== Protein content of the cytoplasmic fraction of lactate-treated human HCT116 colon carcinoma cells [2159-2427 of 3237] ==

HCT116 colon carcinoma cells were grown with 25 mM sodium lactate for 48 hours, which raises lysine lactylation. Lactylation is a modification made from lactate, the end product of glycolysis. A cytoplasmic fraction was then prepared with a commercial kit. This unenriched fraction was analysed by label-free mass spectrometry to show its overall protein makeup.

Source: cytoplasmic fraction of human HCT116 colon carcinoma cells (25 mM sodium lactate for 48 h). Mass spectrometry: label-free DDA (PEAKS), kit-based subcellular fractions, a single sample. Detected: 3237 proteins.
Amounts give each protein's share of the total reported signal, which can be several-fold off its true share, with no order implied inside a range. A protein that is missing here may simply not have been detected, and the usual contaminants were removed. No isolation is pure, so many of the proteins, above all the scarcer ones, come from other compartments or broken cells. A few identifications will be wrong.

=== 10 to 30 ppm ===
symbol	protein	usual location
ACSL1	Long-chain-fatty-acid--CoA ligase 1	mitochondrion and peroxisome
ADD3	Gamma-adducin	cytoplasm and cytoskeleton
ANKHD1	Ankyrin repeat and KH domain-containing protein 1	cytoplasm
ARHGEF7	Rho guanine nucleotide exchange factor 7	cell junction and focal adhesion
ARID1A	AT-rich interactive domain-containing protein 1A	nucleus
ASF1B	Histone chaperone ASF1B	nucleus and cytoplasm
ATP6V1E1	V-type proton ATPase subunit E 1	apical cell membrane and cytoplasmic vesicle
BAG5	BAG family molecular chaperone regulator 5	
CASP8	Caspase-8	cytoplasm and nucleus
CAVIN3	Caveolae-associated protein 3	cytoplasm and membrane
CCDC137	Coiled-coil domain-containing protein 137	chromosome
CCDC168	Leucine-rich repeat transmembrane protein CCDC168	membrane
CDKN2AIP	CDKN2A-interacting protein	nucleus and nucleoplasm
CMSS1	Protein CMSS1	
CNN2	Calponin-2	
COASY	Bifunctional coenzyme A synthase	cytoplasm and mitochondrion
COG3	Conserved oligomeric Golgi complex subunit 3	Golgi
CTPS2	CTP synthase 2	
EHBP1L1	EH domain-binding protein 1-like protein 1	endosome
EIF2B3	Translation initiation factor eIF2B subunit gamma	cytoplasm and cytosol
ELP2	Elongator complex protein 2	cytoplasm and nucleus
ESF1	ESF1 homolog	nucleus and nucleolus
FAM169A	Soluble lamin-associated protein of 75 kDa	nucleus
FHL3	Four and a half LIM domains protein 3	nucleus and cytoplasm
FMR1	Fragile X messenger ribonucleoprotein 1	cytoplasm and cytoplasmic ribonucleoprotein granule
FOXK1	Forkhead box protein K1	nucleus and cytoplasm
GALM	Galactose mutarotase	cytoplasm
GBA1	Lysosomal acid glucosylceramidase	lysosome
GCLM	Glutamate--cysteine ligase regulatory subunit	
GEMIN2	Gem-associated protein 2	nucleus and gem
GPX1	Glutathione peroxidase 1	cytoplasm and mitochondrion
GSTZ1	Maleylacetoacetate isomerase	cytoplasm
GTF2B	Transcription initiation factor IIB	nucleus and chromosome
GTF3C2	General transcription factor 3C polypeptide 2	nucleus
GTPBP10	GTP-binding protein 10	nucleus and nucleolus
HDHD2	Haloacid dehalogenase-like hydrolase domain-containing protein 2	
HSD17B11	Estradiol 17-beta-dehydrogenase 11	endoplasmic reticulum and lipid droplet
HSF1	Heat shock factor protein 1	nucleus and cytoplasm
IK	Protein Red	nucleus and nucleoplasm
ISOC2	Isochorismatase domain-containing protein 2	cytoplasm and nucleus
IST1	IST1 homolog	cytoplasmic vesicle and cytoplasm
KCMF1	E3 ubiquitin-protein ligase KCMF1	cytoplasm and late endosome
LANCL1	Glutathione S-transferase LANCL1	cytoplasm and cell membrane
LRRC41	Leucine-rich repeat-containing protein 41	
LSM1	U6 snRNA-associated Sm-like protein LSm1	cytoplasm and p-body
MAPT	Microtubule-associated protein tau	cytoplasm and cytosol
METTL3	N(6)-adenosine-methyltransferase catalytic subunit METTL3	nucleus and cytoplasm
MPRIP	Myosin phosphatase Rho-interacting protein	cytoplasm and cytoskeleton
MRPS24	Small ribosomal subunit protein uS3m	mitochondrion
MYO1D	Unconventional myosin-Id	cytoplasm and perikaryon
NOC2L	Nucleolar complex protein 2 homolog	nucleus and nucleoplasm
NOP53	Ribosome biogenesis protein NOP53	nucleus and nucleolus
NR2C2AP	Nuclear receptor 2C2-associated protein	nucleus
PAK1	Serine/threonine-protein kinase PAK 1	cytoplasm and cell junction
PAWR	PRKC apoptosis WT1 regulator protein	cytoplasm and nucleus
PBK	Lymphokine-activated killer T-cell-originated protein kinase	
PCM1	Pericentriolar material 1 protein	cytoplasm and cytoskeleton
PDCD2L	Programmed cell death protein 2-like	
POP7	Ribonuclease P protein subunit p20	nucleus and nucleolus
PPAN	Suppressor of SWI4 1 homolog	nucleus and nucleolus
PPP1R13L	RelA-associated inhibitor	cytoplasm and nucleus
PRKAA1	5'-AMP-activated protein kinase catalytic subunit alpha-1	cytoplasm and nucleus
RAB8A	Ras-related protein Rab-8A	cell membrane and Golgi
RAD50	DNA repair protein RAD50	nucleus and chromosome
REEP6	Receptor expression-enhancing protein 6	endoplasmic reticulum and cytoplasmic vesicle
RPL7L1	Ribosomal protein uL30-like	
RPP40	Ribonuclease P protein subunit p40	nucleus and nucleolus
RPRD1A	Regulation of nuclear pre-mRNA domain-containing protein 1A	nucleus
SEC16A	Protein transport protein Sec16A	endoplasmic reticulum and Golgi
SHC1	SHC-transforming protein 1	cytoplasm and cell junction
SMAD2	Mothers against decapentaplegic homolog 2	cytoplasm and nucleus
SMAD3	Mothers against decapentaplegic homolog 3	cytoplasm and nucleus
SMAD9	Mothers against decapentaplegic homolog 9	cytoplasm and nucleus
SP100	Nuclear autoantigen Sp-100	nucleus and pml body
STRN4	Striatin-4	cytoplasm
TAB1	TGF-beta-activated kinase 1 and MAP3K7-binding protein 1	cytoplasm and cytosol
THUMPD3	tRNA (guanine(6)-N(2))-methyltransferase THUMP3	cytoplasm
TMPO	Lamina-associated polypeptide 2, isoform alpha	nucleus and chromosome
TOP2B	DNA topoisomerase 2-beta	nucleus and nucleolus
TXNRD2	Thioredoxin reductase 2, mitochondrial	mitochondrion
UBE2E1	Ubiquitin-conjugating enzyme E2 E1	nucleus
USP19	Ubiquitin carboxyl-terminal hydrolase 19	endoplasmic reticulum
UTP14A	U3 small nucleolar RNA-associated protein 14 homolog A	nucleus and nucleolus
XPO4	Exportin-4	cytoplasm and nucleus
ZFP91	E3 ubiquitin-protein ligase ZFP91	nucleus
ZNF185	Zinc finger protein 185	cytoplasm and cytoskeleton

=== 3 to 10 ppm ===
gene name	description	usual location
AASDHPPT	L-aminoadipate-semialdehyde dehydrogenase-phosphopantetheinyl transferase	cytoplasm and cytosol
ABI1	Abl interactor 1	cytoplasm and nucleus
ABLIM1	Actin-binding LIM protein 1	cytoplasm and cytoskeleton
ACSF2	Medium-chain acyl-CoA ligase ACSF2, mitochondrial	mitochondrion
ACTBL2	Beta-actin-like protein 2	cytoplasm and cytoskeleton
ACY1	Aminoacylase-1	cytoplasm
ACYP1	Acylphosphatase-1	
AHCYL1	S-adenosylhomocysteine hydrolase-like protein 1	endoplasmic reticulum and cytoplasm
ANAPC7	Anaphase-promoting complex subunit 7	cytoplasm and cytoskeleton
ANK2	Ankyrin-2	cytoplasm and cytoskeleton
ANKMY2	Ankyrin repeat and MYND domain-containing protein 2	cell projection and cilium
ANXA7	Annexin A7	
AP1M1	AP-1 complex subunit mu-1	Golgi and cytoplasmic vesicle
APP	Amyloid-beta precursor protein	cell membrane and membrane
AQR	RNA helicase aquarius	nucleus and nucleoplasm
ARF1	ADP-ribosylation factor 1	Golgi and synapse
ARF3	ADP-ribosylation factor 3	Golgi and cytoplasm
ARHGAP29	Rho GTPase-activating protein 29	
ARL2	ADP-ribosylation factor-like protein 2	mitochondrion and cytoplasm
ARL6IP4	ADP-ribosylation factor-like protein 6-interacting protein 4	nucleus and nucleolus
ASF1A	Histone chaperone ASF1A	nucleus and chromosome
ASRGL1	Isoaspartyl peptidase/L-asparaginase	cytoplasm
ATE1	Arginyl-tRNA--protein transferase 1	nucleus and cytoplasm
ATG5	Autophagy protein 5	cytoplasm and preautophagosomal structure membrane
BABAM1	BRISC and BRCA1-A complex member 1	cytoplasm and nucleus
BOD1L1	Biorientation of chromosomes in cell division protein 1-like 1	chromosome
BRAT1	Integrator complex assembly factor BRAT1	nucleus and cytoplasm
BRCC3	Lys-63-specific deubiquitinase BRCC36	nucleus and cytoplasm
C11orf98	Uncharacterized protein C11orf98	
C12orf57	Protein C10	cytoplasm
CCS	Copper chaperone for superoxide dismutase	cytoplasm
CDK5	Cyclin-dependent kinase 5	cytoplasm and nucleus
CNOT3	CCR4-NOT transcription complex subunit 3	cytoplasm and nucleus
COA6	Cytochrome c oxidase assembly factor 6 homolog	mitochondrion
COPS7A	COP9 signalosome complex subunit 7a	cytoplasm and nucleus
CPSF2	Cleavage and polyadenylation specificity factor subunit 2	nucleus
CPSF7	Cleavage and polyadenylation specificity factor subunit 7	nucleus and cytoplasm
CPT2	Carnitine O-palmitoyltransferase 2, mitochondrial	mitochondrion
CRIP2	Cysteine-rich protein 2	
CTCF	Transcriptional repressor CTCF	nucleus and nucleoplasm
CTU2	Cytoplasmic tRNA 2-thiolation protein 2	cytoplasm
DAG1	Dystroglycan 1	secreted and extracellular space
DCTD	Deoxycytidylate deaminase	
DDX31	ATP-dependent DNA helicase DDX31	nucleus and nucleolus
DDX41	Probable ATP-dependent RNA helicase DDX41	nucleus and cytoplasm
DHCR24	Delta(24)-sterol reductase	endoplasmic reticulum and Golgi
DHFR	Dihydrofolate reductase	mitochondrion and cytoplasm
DHX40	Probable ATP-dependent RNA helicase DHX40	
DIS3L2	DIS3-like exonuclease 2	cytoplasm and p-body
DNAJA3	DnaJ homolog subfamily A member 3, mitochondrial	mitochondrion and cytoplasm
DOCK7	Dedicator of cytokinesis protein 7	cell projection and axon
DTD1	D-aminoacyl-tRNA deacylase 1	nucleus and cytoplasm
EMD	Emerin	nucleus
EPHX1	Epoxide hydrolase 1	microsome membrane and endoplasmic reticulum
ERAL1	GTPase Era, mitochondrial	mitochondrion
FHIP2A	FHF complex subunit HOOK interacting protein 2A	
FNTB	Protein farnesyltransferase subunit beta	
GATAD2A	Transcriptional repressor p66-alpha	nucleus and chromosome
GATB	Glutamyl-tRNA(Gln) amidotransferase subunit B, mitochondrial	mitochondrion
GFM2	Ribosome-releasing factor 2, mitochondrial	mitochondrion
GMPPB	Mannose-1-phosphate guanylyltransferase catalytic subunit beta	cytoplasm
GNS	N-acetylglucosamine-6-sulfatase	lysosome
GOLGA2	Golgin subfamily A member 2	Golgi and endoplasmic reticulum
GSK3B	Glycogen synthase kinase-3 beta	cytoplasm and nucleus
GSPT2	Eukaryotic peptide chain release factor GTP-binding subunit ERF3B	cytoplasm
GTPBP1	GTP-binding protein 1	cytoplasm
HBS1L	HBS1-like protein	cytoplasm
HEBP1	Heme-binding protein 1	cytoplasm
HLA-B	HLA class I histocompatibility antigen, B alpha chain	cell membrane and endoplasmic reticulum
HMGCL	Hydroxymethylglutaryl-CoA lyase, mitochondrial	mitochondrion and peroxisome
HSPA14	Heat shock 70 kDa protein 14	cytoplasm and cytosol
INTS13	Integrator complex subunit 13	nucleus and cytoplasm
INTS14	Integrator complex subunit 14	nucleus
IRF2BP1	Interferon regulatory factor 2-binding protein 1	nucleus
IRGQ	Immunity-related GTPase family Q protein	lysosome and cytoplasmic vesicle
KIF21A	Kinesin-like protein KIF21A	cytoplasm and cytoskeleton
KIFBP	KIF-binding protein	cytoplasm and cytoskeleton
KLHDC4	Kelch domain-containing protein 4	
LAD1	Ladinin-1	secreted and extracellular space
LAMB1	Laminin subunit beta-1	secreted and extracellular space
LARP4	La-related protein 4	cytoplasm and stress granule
LIMS1	LIM and senescent cell antigen-like-containing domain protein 1	cell junction and focal adhesion
LMAN1	Protein ERGIC-53	endoplasmic reticulum and Golgi
LPP	Lipoma-preferred partner	nucleus and cytoplasm
LSG1	Large subunit GTPase 1 homolog	cytoplasm and endoplasmic reticulum
LSM12	Protein LSM12	cytoplasm
MACROD1	ADP-ribose glycohydrolase MACROD1	nucleus
MAPK14	Mitogen-activated protein kinase 14	cytoplasm and nucleus
MARS2	Methionine--tRNA ligase, mitochondrial	mitochondrion
MDN1	Midasin	nucleus and nucleolus
MED19	Mediator of RNA polymerase II transcription subunit 19	nucleus
MED24	Mediator of RNA polymerase II transcription subunit 24	nucleus
MLF2	Myeloid leukemia factor 2	cytoplasm and nucleus
MMTAG2	Multiple myeloma tumor-associated protein 2	
MOB1A	MOB kinase activator 1A	
MOB1B	MOB kinase activator 1B	cytoplasm and nucleus
MPHOSPH6	M-phase phosphoprotein 6	nucleus and nucleolus
MRPL28	Large ribosomal subunit protein bL28m	mitochondrion
MRPL32	Large ribosomal subunit protein bL32m	mitochondrion
MRPL55	Large ribosomal subunit protein mL55	mitochondrion
MRPS21	Small ribosomal subunit protein bS21m	mitochondrion
MRPS26	Small ribosomal subunit protein mS26	mitochondrion
MRPS28	Small ribosomal subunit protein bS1m	mitochondrion
MRPS33	Small ribosomal subunit protein mS33	mitochondrion
MSLN	Mesothelin	cell membrane and Golgi
NECTIN2	Nectin-2	cell membrane
NSDHL	Sterol-4-alpha-carboxylate 3-dehydrogenase, decarboxylating	endoplasmic reticulum and lipid droplet
NUB1	NEDD8 ultimate buster 1	nucleus
NUP188	Nucleoporin NUP188	nucleus and nuclear pore complex
OAS3	2'-5'-oligoadenylate synthase 3	cytoplasm and nucleus
OSBPL11	Oxysterol-binding protein-related protein 11	late endosome membrane and Golgi
OSBPL8	Oxysterol-binding protein-related protein 8	endoplasmic reticulum and nucleus
OSGEP	tRNA N6-adenosine threonylcarbamoyltransferase	cytoplasm and nucleus
PACSIN3	Protein kinase C and casein kinase substrate in neurons protein 3	cytoplasm and cell membrane
PAPSS2	Bifunctional 3'-phosphoadenosine 5'-phosphosulfate synthase 2	
PCCA	Propionyl-CoA carboxylase alpha chain, mitochondrial	mitochondrion
PHC2	Polyhomeotic-like protein 2	nucleus
PITHD1	PITH domain-containing protein 1	cytoplasm
POLE	DNA polymerase epsilon catalytic subunit A	nucleus
POLR1B	DNA-directed RNA polymerase I subunit RPA2	nucleus and nucleolus
POLR1F	DNA-directed RNA polymerase I subunit RPA43	nucleus and nucleolus
POP4	Ribonuclease P protein subunit p29	nucleus and nucleolus
PPCS	Phosphopantothenate--cysteine ligase	
PPP1R2	Protein phosphatase inhibitor 2	
PPP1R2B	Protein phosphatase inhibitor 2 family member B	
PPWD1	Peptidylprolyl isomerase domain and WD repeat-containing protein 1	nucleus
PQBP1	Polyglutamine-binding protein 1	nucleus and cytoplasmic granule
PRPF38B	Pre-mRNA-splicing factor 38B	nucleus
PSMD9	26S proteasome non-ATPase regulatory subunit 9	
PUM1	Pumilio homolog 1	cytoplasm and p-body
PURB	Transcriptional regulator protein Pur-beta	nucleus
RAB11FIP1	Rab11 family-interacting protein 1	recycling endosome and cytoplasmic vesicle
RAB3GAP1	Rab3 GTPase-activating protein catalytic subunit	cytoplasm and endoplasmic reticulum
RAP1A	Ras-related protein Rap-1A	cell membrane and cytoplasm
RBBP9	Serine hydrolase RBBP9	
RCL1	RNA 3'-terminal phosphate cyclase-like protein	nucleus and nucleolus
RHOB	Rho-related GTP-binding protein RhoB	late endosome membrane and cell membrane
RHOG	Rho-related GTP-binding protein RhoG	cell membrane
RIOX2	Ribosomal oxygenase 2	nucleus and nucleolus
RPRD2	Regulation of nuclear pre-mRNA domain-containing protein 2	
RPS19BP1	Active regulator of SIRT1	nucleus and nucleolus
RSU1	Ras suppressor protein 1	
SBDS	Ribosome maturation protein SBDS	cytoplasm and nucleus
SCP2	Sterol carrier protein 2	peroxisome and cytoplasm
SDSL	Serine dehydratase-like	
SEC24B	Protein transport protein Sec24B	cytoplasmic vesicle and copii-coated vesicle membrane
SELENOF	Selenoprotein F	endoplasmic reticulum
SH3GLB1	Endophilin-B1	cytoplasm and Golgi
SHPK	Sedoheptulokinase	cytoplasm
SLC12A2	Solute carrier family 12 member 2	basolateral cell membrane
SLK	STE20-like serine/threonine-protein kinase	cytoplasm
SMARCD2	SWI/SNF-related matrix-associated actin-dependent regulator of chromatin subfamily D member 2	nucleus
SRC	Proto-oncogene tyrosine-protein kinase Src	cell membrane and mitochondrion
SRXN1	Sulfiredoxin-1	cytoplasm
STAG2	Cohesin subunit SA-2	nucleus and chromosome
STAMBP	STAM-binding protein	nucleus and membrane
STRBP	Spermatid perinuclear RNA-binding protein	cytoplasm
SUPV3L1	ATP-dependent RNA helicase SUPV3L1, mitochondrial	nucleus and mitochondrion
SURF6	Surfeit locus protein 6	nucleus and nucleoplasm
SYAP1	Synapse-associated protein 1	cytoplasm and perinuclear region
TBC1D15	TBC1 domain family member 15	cytoplasm
TFB2M	Dimethyladenosine transferase 2, mitochondrial	mitochondrion
TJP3	Tight junction protein ZO-3	cell membrane and cell junction
TLE3	Transducin-like enhancer protein 3	nucleus
TMEM132A	Transmembrane protein 132A	Golgi and endoplasmic reticulum
TPD52L1	Tumor protein D53	
TRIM65	E3 ubiquitin-protein ligase TRIM65	cytoplasm
TRUB1	Pseudouridylate synthase TRUB1	nucleus and cytoplasm
TSEN34	tRNA-splicing endonuclease subunit Sen34	nucleus and nucleolus
TTI1	TELO2-interacting protein 1 homolog	cytoplasm
UBE4B	Ubiquitin conjugation factor E4 B	cytoplasm and nucleus
URI1	Unconventional prefoldin RPB5 interactor 1	nucleus and cytoplasm
VAC14	Protein VAC14 homolog	endosome membrane and microsome membrane
VPS28	Vacuolar protein sorting-associated protein 28 homolog	cell membrane and late endosome membrane
WAC	WW domain-containing adapter protein with coiled-coil	nucleus
WDR11	WD repeat-containing protein 11	cytoplasm and cytoskeleton
WDR18	WD repeat-containing protein 18	nucleus and nucleolus
WDR44	WD repeat-containing protein 44	cytoplasm and cytosol
YTHDF3	YTH domain-containing family protein 3	cytoplasm and cytosol
ZC3H14	Zinc finger CCCH domain-containing protein 14	nucleus and cytoplasm
ZNF638	Zinc finger protein 638	nucleus
ZNF706	Zinc finger protein 706	cytoplasm and nucleus
ZPR1	Zinc finger protein ZPR1	nucleus and nucleolus